Title: 3-hexulose-6-phosphate synthase (SAOUHSC_00553) in Staphylococcus aureus [Q2G0K7]

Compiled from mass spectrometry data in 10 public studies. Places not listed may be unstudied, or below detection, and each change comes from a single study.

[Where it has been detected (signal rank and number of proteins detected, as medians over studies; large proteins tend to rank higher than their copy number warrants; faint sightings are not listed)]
• cultured cells	no. 220 of 1400 (9 studies, middle half 180 to 320)

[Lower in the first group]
• A549 cell infection environment vs TSB medium — ciprofloxacin-sensitive Staphylococcus aureus (strain NCTC 8325 background) — 2.3x (n=3)
• monensin-resistant mutant 2 vs susceptible parent strain — Staphylococcus aureus USA300 JE2 strains grown in Mueller-Hinton broth — 2.3x (n=2)
• monensin-resistant mutant 4 vs susceptible parent strain — Staphylococcus aureus USA300 JE2 strains grown in Mueller-Hinton broth — 2.3x (n=2)